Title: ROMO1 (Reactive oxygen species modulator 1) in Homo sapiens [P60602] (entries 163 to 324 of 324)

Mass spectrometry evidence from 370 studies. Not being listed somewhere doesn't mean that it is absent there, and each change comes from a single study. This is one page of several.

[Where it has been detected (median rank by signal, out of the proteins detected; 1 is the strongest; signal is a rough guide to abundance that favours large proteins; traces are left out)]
- 293T cells  #3700 of 7600 (1 study)
- A549 cells  #3800 of 7900 (9 studies, middle half 2400 to 4500)
- U251 cells  #3100 of 5400 (1 study)
- cardiac organoids  #3500 of 6600 (1 study)
- OCI-AML3 cells  #2800 of 4300 (1 study)
- liver sinusoidal endothelial cells  #3500 of 6800 (1 study)
- hepatic stellate cells  #3400 of 6400 (1 study)
- DLD-1 cells  #3800 of 7800 (4 studies, 3200 to 4900)
- high-grade glioma  #2900 of 4600 (1 study)
- 293T cells (Homo sapiens with Severe acute respiratory syndrome coronavirus 2)  #3800 of 7600 (1 study)
- MCF10A cells  #3600 of 6800 (2 studies, 2200 to 4900)
- KURAMOCHI cells  #3100 of 5100 (1 study)
- OV231 cells  #3700 of 7200 (1 study)
- RD cells  #3800 of 7700 (2 studies, 1700 to 6000)
- intestinal organoid monolayers (Homo sapiens with microbial community)  #3500 of 6300 (1 study)
- NB4 cells  #3400 of 6000 (1 study)
- A549-ACE2 cells (Homo sapiens with Severe acute respiratory syndrome-related coronavirus)  #3000 of 4800 (1 study)
- Mono-Mac-6 cells  #3400 of 6000 (1 study)
- A549-ACE2 cells (Homo sapiens with Severe acute respiratory syndrome coronavirus 2)  #3200 of 5000 (2 studies, 3000 to 3300)
- OPM-2 cells  #4100 of 8100 (1 study)
- HK-2 cells (Homo sapiens with Severe acute respiratory syndrome coronavirus 2)  #3000 of 4300 (1 study)
- induced hepatocytes  #3500 of 5900 (1 study)
- ME-1 cells  #3400 of 5800 (1 study)
- skin organoid epidermis  #3800 of 7100 (1 study)
- ovarian tumor  #3900 of 7300 (3 studies, 2800 to 4500)
- SK-N-SH cells (Homo sapiens with Severe acute respiratory syndrome coronavirus 2)  #3100 of 4600 (1 study)
- enteroids  #3700 of 6300 (1 study)
- RCC4 cells  #3700 of 6300 (1 study)
- SIG-M5 cells  #3600 of 5800 (1 study)
- cerebral organoids  #4100 of 7700 (2 studies, 3500 to 4700)
- CaOV3 cells  #3300 of 5000 (1 study)
- OVCAR-3 cells  #4400 of 8700 (2 studies, 4000 to 4800)
- KG-1 cells  #3700 of 6000 (1 study)
- PLB-985 cells  #3600 of 5900 (1 study)
- OCI-AML2 cells  #3700 of 6100 (1 study)
- SK-N-BE(2) cells (Homo sapiens with Human alphaherpesvirus 3)  #3600 of 5600 (1 study)
- SK-OV-3 cells  #3300 of 4900 (1 study)
- jejunal mucosa  #3800 of 6400 (1 study)
- esophagus  #3800 of 6000 (1 study)
- LS1034 cells  #4300 of 7900 (1 study)
- GAMG cells  #4200 of 7400 (1 study)
- ML-2 cells  #3800 of 5800 (1 study)
- T-REx-293 cells  #4300 of 7100 (2 studies, 3000 to 5600)
- SKOV3-IP1 cells  #4000 of 6300 (1 study)
- A549 cells (Homo sapiens with Influenza A virus)  #4800 of 8800 (2 studies, 4100 to 5500)
- EOL-1 cells  #3900 of 5900 (1 study)
- U-937 cells  #3900 of 5800 (1 study)
- iPSC-derived macrophages  #4900 of 9100 (1 study)
- KG-1a cells  #4000 of 6000 (1 study)
- trophectoderm-like cells  #4800 of 8600 (1 study)
- U-87 MG cells  #4600 of 7900 (2 studies, 4400 to 4900)
- HEL92.1.7 cells  #4000 of 5800 (1 study)
- Calu-3 cells (Homo sapiens with Severe acute respiratory syndrome coronavirus 2)  #4500 of 7400 (2 studies, 3900 to 5100)
- UT-7 cells  #4000 of 5900 (1 study)
- Kasumi-1 cells  #4100 of 5900 (1 study)
- U1 cells (Homo sapiens with Human immunodeficiency virus 1)  #4300 of 6400 (1 study)
- prefrontal cortex  #4900 of 8500 (1 study)
- HaCaT cells  #5100 of 9000 (2 studies, 4000 to 6100)
- placenta barrier model  #4500 of 7000 (1 study)
- SEM cells  #5000 of 8100 (1 study)
- HMy2.C1R cells  #4900 of 7700 (1 study)
- kidney tubulointerstitium  #4600 of 6800 (1 study)
- OECM-1 cells  #4600 of 6700 (1 study)
- MEG-01 cells  #5000 of 7400 (1 study)
- NCI-H1568 cells  #4900 of 7200 (1 study)
- BT-20 cells  #5300 of 8100 (1 study)
- melanoma cells  #5100 of 7400 (1 study)
- NCI-H660 cells  #5900 of 9500 (1 study)
- embryoid bodies  #6100 of 9500 (1 study)
- COR-L24 cells  #5800 of 8500 (1 study)

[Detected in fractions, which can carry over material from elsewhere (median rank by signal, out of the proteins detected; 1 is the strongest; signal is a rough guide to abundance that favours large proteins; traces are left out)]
- neuroblastoma xenograft, plasma membrane  #170 of 4300 (1 study)
- SH-SY5Y cells, plasma membrane  #260 of 4600 (1 study)
- SK-N-AS cells, plasma membrane  #280 of 4400 (1 study)
- SK-N-BE(2)-C cells, plasma membrane  #330 of 4900 (1 study)
- Kelly cells, plasma membrane  #270 of 3400 (1 study)
- HEK293 cells, mitochondria  #420 of 4400 (2 studies, 390 to 440)
- K562 cells, mitochondria insoluble fraction  #330 of 2700 (1 study)
- K562 cells, mitochondria  #360 of 3100 (1 study)
- IMR-5 cells, plasma membrane  #450 of 4500 (1 study)
- induced pluripotent stem cells, mitochondria-enriched membranes  #420 of 3300 (1 study)
- HEK293T cells, mitochondria  #460 of 2800 (2 studies, 260 to 660)
- NBL-S cells, plasma membrane  #600 of 4800 (1 study)
- NLF cells, plasma membrane  #610 of 4300 (1 study)
- HCT116 cells, mitochondria  #490 of 2700 (1 study)
- NCI-H358 tumoroids, extracellular matrix extract  #480 of 2500 (1 study)
- HAP1 cells, mitochondria  #730 of 2700 (1 study)
- NB-EBC1 cells, plasma membrane  #1000 of 5000 (1 study)
- 16HBE14o- cells, microvesicles  #950 of 3800 (1 study)
- SW480 cells, culture medium  #1100 of 5100 (1 study)
- MDA-MB-231 cells, membranes  #1200 of 4300 (1 study)

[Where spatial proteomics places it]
- mitochondrion  NCI-H1975 cells, NCI-H727 cells, Flp-In 293 cells, MRC-5 cells, fibroblasts, HEK293 cells
- mitochondrial membrane  HCC827 cells, MCF7 cells, NCI-H322 cells, U251 cells

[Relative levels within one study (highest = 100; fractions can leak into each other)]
- SK-BR-3 cells 100, HCC1569 cells 73, LCC2 cells 63, MCF7 cells 57, down to BT-549 cells 26
- SUM149PT cells 100, T47D cells 99, MDA-MB-157 cells 63, MCF7 cells 60, down to HCC38 cells 39
- HL-60 cells 100, PL-21 cells 71, THP-1 cells 63, ME-1 cells 62, down to OCI-AML3 cells 26
- SK-MEL-3 cells 100, SH-4 cells 64, SK-MEL-1 cells 61, G-361 cells 48, down to A375 cells 23
- SU.86.86 cells 100, TT cells 64, KYSE-270 cells 48, COR-L24 cells 13
- HepG2 cells 100, PLC/PRF/5 cells 92, HuH-1 cells 81, HLE cells 80, down to SNU-387 cells 23
- NCI-H2030 cells 100, SK-MEL-2 cells 85, NCI-H1975 cells 74, BLM cells 67, down to Jurkat cells 38
- HepG2 cells 100, PLC/PRF/5 cells 92, HuH-1 cells 82, HLE cells 80, down to SNU-387 cells 23
- OVSAHO cells 100, NIH:OVCAR-3 cells 54, A2780 cells 49, JHOC-5 cells 47, down to SK-OV-3 cells 16
- fractions of MDA-MB-231 cells: motile vesicles 100, blebbisomes 84, large extracellular vesicles 21, small extracellular vesicles 1

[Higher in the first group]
- human 22Rv1 prostate cancer cells | PeS-9 (4 µM, 48 h) vs DMSO vehicle | 1.6x (n=3)
- primary B cells isolated from human peripheral blood and cultured | EBV infection (2 days) vs uninfected | 1.9x (n=3)
- primary B cells isolated from human peripheral blood and cultured | EBV infection (4 days) vs uninfected | 2x (n=3)
- primary B cells isolated from human peripheral blood and cultured | EBV infection (7 days) vs uninfected | 1.9x (n=3)
- primary B cells isolated from human peripheral blood and cultured | EBV infection (14 days) vs uninfected | 1.8x (n=3)
- human bone marrow-derived mesenchymal stromal cells expanded in culture | adipogenic differentiation (14 days) vs undifferentiated | 3.2x (n=5)
- 10-week cortical organoids differentiated from human induced pluripotent stem cells vs human induced pluripotent stem cells (UCLiOO017-A-1 line) | cortical organoids (IDMA medium) vs undifferentiated iPSCs | quantified only in IDMA organoid (n=3)
- 10-week cortical organoids differentiated from human induced pluripotent stem cells vs human induced pluripotent stem cells (UCLiOO017-A-1 line) | cortical organoids (BrainPhys medium) vs undifferentiated iPSCs | quantified only in BrainPhys organoid (n=3)
- adipocytes differentiated in culture from stromal vascular fraction cells of human subcutaneous adipose tissue | rosiglitazone vs solvent control | 3.5x (n=7)
- mitochondria isolated from human HEK293 cells | YME1L siRNA vs control siRNA, in wild type | 2.5x (n=3)
- mitochondria isolated from human HEK293 cells | YME1L siRNA vs control siRNA, in Tim8b knockout | 2.8x (n=3)
- mitochondria isolated from human HEK293 cells | GTPBP8 knockout vs wild type | 2x (n=3)
- human Ff-I01 iPSCs differentiated into hepatocyte-like cells in 2D culture | day 7 of differentiation vs day 0 iPSCs | 2x (n=3)
- human Ff-I01 iPSCs differentiated into hepatocyte-like cells in 2D culture | day 9 of differentiation vs day 0 iPSCs | 1.7x (n=3)
- human Ff-I01 iPSCs differentiated into hepatocyte-like cells in 2D culture | day 11 of differentiation vs day 0 iPSCs | 1.8x (n=3)
- human Ff-I01 iPSCs differentiated into hepatocyte-like cells in 2D culture | day 13 of differentiation vs day 0 iPSCs | 2.7x (n=3); this study has 2 more such comparisons
- human Jurkat T cells | activation for 18 h vs unstimulated | 1.6x (n=3)
- left ventricular myocardial tissue of human adults | aortic valve stenosis vs mitral valve regurgitation | 1.7x (n=17)
- human MCF7 breast cancer cells | long-term estrogen deprivation vs parental regular medium | 1.5x (n=3)
- human NCI-H929 multiple myeloma cells | KANSL2 overexpression vs empty-vector control | 1.3x (n=4)
- in vitro differentiated human SGBS adipocytes | rosiglitazone vs DMSO (8 days) | 1.7x (n=3)
- human SH-SY5Y neuroblastoma cells | retinoic acid in 10% FBS for 6 days vs undifferentiated | 3.5x (n=3)
- human SH-SY5Y neuroblastoma cells | retinoic acid then retinoic acid plus TPA in 10% FBS for 6 days vs undifferentiated | 2x (n=3)
- human SH-SY5Y neuroblastoma cells | retinoic acid then retinoic acid plus TPA in 3% FBS for 6 days vs undifferentiated | 2.3x (n=3)
- sonicate fluid from arthroplasty components removed at revision surgery from people | periprosthetic joint infection vs non-infectious arthroplasty failure | 2.2x (n=24)
- human TOV-112D ovarian cancer cells treated with transfection reagent | tRNALeu(TAA) transfection vs no tRNA, both with 100 nM camptothecin | 1.6x (n=3)
- human U1 promonocytic cells latently infected with HIV-1 | DON plus prostratin vs untreated | 1.9x (n=3)

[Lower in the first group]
- human A549 lung epithelial cells carrying an ISG15-promoter Renilla reporter (AIR cells) | IFN-beta deltaS13 10x vs mock | 1.7x (n=3)
- human A549-ACE2 cells | SARS-CoV-2 infection (24 h) vs mock | 1.7x (n=4)
- human Calu-3 cells | SARS-CoV-2 infection (24 h) vs mock | 2.1x (n=3)
- human HEK293 cells | MRPS31 knockout vs wild type | quantified only in wild-type (n=4)
- human HEK293T cells | chronic heat stress 39 °C for 1 day vs 37 °C, Hsp90β knockout | 1.6x (n=3)
- human HEK293T cells | DMAC1 knockout vs wild type | 1.6x (n=3)
- human HMC3 microglial cells | narciclasine (24 h) vs DMSO | 1.7x (n=3)
- human HMC3 microglial cells | Torin2 (24 h) vs DMSO | 1.6x (n=3)
- human Huh7.5 hepatoma cells transduced with lentivirus | Zika virus infection vs mock, in empty-vector control cells | quantified only in control mock (n=4)
- human hiPSC-derived Ngn2-induced neurons vs human hiPSCs | Ngn2-induced neurons (18 days) vs hiPSCs | 6.1x (n=2)
- human jejunal enteroids derived from adult stem cells | apical-out suspension culture vs Matrigel culture, both in differentiation medium for 6 days | 1.8x (n=4)
- human K562 cells with SNORD127 gene inactivated | PMA vs untreated, in SNORD127-inactivated cells | 1.6x (n=3)
- human LUHMES cells differentiated towards neurons in culture | day 15 of differentiation vs day 0, wild type | 2.7x (n=3)
- human MCF7 breast cancer cells | STARD7 shRNA knockdown vs control shRNA | 1.8x (n=3)
- human MCF-7 breast cancer cells | human plasma-like medium vs conventional DMEM, both in 2D culture | 1.5x (n=4)
- human MHH-ES-1 Ewing sarcoma cells with doxycycline-inducible EWSR1-FLI1 shRNA | doxycycline-induced EWSR1-FLI1 knockdown vs untreated | 1.7x (n=3)
- human OCI-Ly8 diffuse large B cell lymphoma cells | DOT1L inhibitor plus EZH2 inhibitor vs DMSO | 1.6x (n=4)
- human PC3 prostate cancer cells vs human RWPE-1 benign prostate epithelial cells | PC3 prostate cancer cells vs benign RWPE-1 cells, both in MEM | 1.7x (n=3)
- human RD embryonal rhabdomyosarcoma cells | STAU1 knockdown vs control | 2x (n=3)
- human SW620 colorectal adenocarcinoma cells vs human SW480 colorectal adenocarcinoma cells | SW620 vs SW480 cells | 1.7x (n=3)
- human U251 glioblastoma cells under continuous temozolomide treatment | temozolomide for 6 days vs untreated | 3.1x (n=5)

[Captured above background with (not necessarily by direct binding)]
- streptavidin pull-downs of biotinylated proteins from human A375 melanoma cells expressing TurboID-HMGB2 vs streptavidin pull-downs of biotinylated proteins from human A375 melanoma cells expressing nuclear-localized TurboID | TurboID-HMGB2 pull-down vs nuclear-localized TurboID control | 2x (n=3)
- anti-FLAG pull-downs from human cultured cells | TMEM126A-Flag pull-down vs wild-type control, digitonin | quantified only in TMEM126A-Flag Dig (n=3)
- anti-FLAG pull-downs from mitochondria of human HEK293T cells | TOMM22-FLAG pull-down vs empty vector pull-down | 3.1x (n=4)
- anti-FLAG pull-downs from human Huh7 cells | ATG7(2) pull-down vs empty vector pull-down | quantified only in ATG7(2) bait (n=3)
- streptavidin pull-downs of newly synthesized extracellular matrix proteins from human NCI-H358 lung carcinoma cell tumoroids | Ac4GalNAz-labelled pull-down vs vehicle (DMSO) pull-down | quantified only in tumoroid Ac4GalNAz (n=4)

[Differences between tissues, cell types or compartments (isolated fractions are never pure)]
- Homo sapiens | HepG2 cells vs PH5CH hepatocytes | 3.4x higher (n=3)
- Homo sapiens | HLE cells vs PH5CH hepatocytes | 2.6x higher (n=3)
- Homo sapiens | KURAMOCHI vs OVSAHO cells | 5.1x lower (n=6)
- Homo sapiens | KURAMOCHI vs NIHOVCAR3 cells | 2.8x lower (n=6)
- extracellular vesicles from human MDA-MB-231 breast cancer cells | MoVes vs small EVs | 100x higher (n=3)
- human neural stem cells | nucleus vs whole cell input | 1.8x lower (n=4)
- Homo sapiens | SCC-25 cells vs HSC-6 cells | 3.3x lower (n=3)